Title: Acid phosphatase 6, lysophosphatidic (ACP6), Sus scrofa

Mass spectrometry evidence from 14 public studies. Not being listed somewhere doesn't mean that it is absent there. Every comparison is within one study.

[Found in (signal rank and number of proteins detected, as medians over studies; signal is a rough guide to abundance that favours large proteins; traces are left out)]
  left ventricle  rank 1600 of 5000 (1 study)
  right atrium  rank 1700 of 5200 (1 study)
  left atrium  rank 1900 of 5200 (1 study)
  duodenum  rank 1700 of 3500 (1 study)
  right ventricle  rank 2000 of 5000 (1 study)
  heart left ventricle  rank 1700 of 3500 (1 study)
  jejunum  rank 1800 of 3500 (1 study)
  lung  rank 2000 of 4200 (2 studies, 1400 to 2600)
  heart  rank 1600 of 2400 (1 study)
  pancreatic ductal organoids  rank 3000 of 8300 (1 study)
  liver  rank 2600 of 5600 (1 study)
  kidney  rank 2000 of 3300 (1 study)
  pituitary gland  rank 2900 of 6400 (1 study)
  pancreas  rank 3400 of 6000 (1 study)
  granulosa cells  rank 2900 of 4300 (1 study)
  anterior pituitary cells  rank 3800 of 6400 (1 study)

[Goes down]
  360 days vs 60 days of age — backfat of Ningxiang barrow pigs — 1.3× (n=3)